== MYO3 Myosin-3 in Saccharomyces cerevisiae [P36006] ==

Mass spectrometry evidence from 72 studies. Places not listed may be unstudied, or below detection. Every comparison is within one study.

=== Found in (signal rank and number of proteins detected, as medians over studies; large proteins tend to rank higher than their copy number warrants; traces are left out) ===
cultured cells: rank 1500 of 3400 (59 studies, middle half 1100 to 1800)
meiotic cells: rank 1500 of 2600 (1 study)
colonies: rank 1700 of 2500 (1 study)

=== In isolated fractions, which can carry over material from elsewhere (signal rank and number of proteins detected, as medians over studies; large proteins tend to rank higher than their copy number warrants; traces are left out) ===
cultured cells, vacuoles: rank 230 of 1200 (2 studies)
cultured cells, carbonate-washed membranes: rank 360 of 2900 (1 study)
cultured cells, crude membranes: rank 480 of 3500 (1 study)
cultured cells, nucleus: rank 500 of 3400 (1 study)
cultured cells, ER membranes, Rtn1 immunoisolation: rank 410 of 1600 (1 study)
cultured cells, chromatin: rank 1000 of 4000 (1 study)
cultured cells, mitochondria: rank 880 of 3000 (1 study)

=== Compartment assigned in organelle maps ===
actin-associated: yeast cells
actin cytoskeleton: yeast cells

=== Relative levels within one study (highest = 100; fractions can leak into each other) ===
fractions of cultured cells: ER membranes, Rtn1 immunoisolation 100, carbonate-washed membranes 73, crude membranes 54, whole 29

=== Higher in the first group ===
tunicamycin (4 h) vs untreated [wild-type Saccharomyces cerevisiae cells grown in SCD medium]: 3.1-fold (n=4)
rpn4 deletion vs wild type, both untreated [wild-type Saccharomyces cerevisiae cells grown in SCD medium]: 1.6-fold (n=4)
tunicamycin (4 h) vs untreated, in rpn4 deletion cells [wild-type Saccharomyces cerevisiae cells grown in SCD medium]: 1.7-fold (n=4)
37 °C for 30 min then recovery at 25 °C vs 25 °C [soluble fraction of Saccharomyces cerevisiae cultures]: 1.8-fold (n=3)
nitrogen limitation (C/N 50) vs carbon limitation [Saccharomyces cerevisiae chemostat cultures at dilution rate 0.2 per hour]: 1.4-fold (n=2)
37 °C for 60 min vs 25 °C, Hsf1-depleted Msn2/4-deleted cells [Saccharomyces cerevisiae cells]: 6.1-fold (n=3)
ubc4 deletion vs wild type [exponentially growing Saccharomyces cerevisiae W303 cells in YEPD medium at 25 °C]: 1.5-fold (n=3)
2 h glycerol at 37°C vs glucose, wild type [Saccharomyces cerevisiae BY4741 cells]: 1.5-fold (n=4)

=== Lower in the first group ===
2 h recovery vs YPE growth, wild type [Saccharomyces cerevisiae cells]: 1.6-fold (n=3)
spe1 deletion vs wild type, both under 6 h nitrogen starvation [Saccharomyces cerevisiae BY4741 yeast cells]: 1.7-fold (n=4)

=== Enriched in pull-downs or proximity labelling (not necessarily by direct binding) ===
telomeric DNA bait vs control DNA bait pull-down [pull-downs with DNA baits from soluble protein extracts of telomerase-negative (tlc1) Saccharomyces cerevisiae cells at senescence]: 3.1-fold (n=4)
eGFP-Atg8 pull-down (wild-type Ede1) vs untagged control [anti-GFP pull-downs from rapamycin-treated Saccharomyces cerevisiae cells]: 8.1-fold (n=4)
Xrn1-TAP eluate vs total cell extract, post-diauxic shift [Xrn1-TAP affinity purifications from Saccharomyces cerevisiae (BY4741 background) vs total cell extracts of Saccharomyces cerevisiae Xrn1-TAP strain (BY4741 background)]: 21-fold (n=3)
Pwp2-GFP pull-down vs GFP alone, both with b2-DHFR clogger induced [GFP-Trap pull-downs from baker's yeast cells]: 3.5-fold (n=4)

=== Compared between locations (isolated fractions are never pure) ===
pellet vs supernatant fraction, unstressed [high-speed sedimentation fractions of cross-linked lysate of Saccharomyces cerevisiae cells expressing Myc-tagged Tpk3]: quantified only in pellet unstressed (n=3)

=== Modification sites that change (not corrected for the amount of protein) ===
S1136 phosphorylation (P36006): nitrogen starvation vs exponential growth, wild type [Saccharomyces cerevisiae wild-type cells grown in synthetic dextrose complete medium]: 1.7-fold higher (n=6)
S596 phosphorylation (P36006): nitrogen starvation vs exponential growth, wild type [Saccharomyces cerevisiae wild-type cells grown in synthetic dextrose complete medium]: 1.8-fold lower (n=6)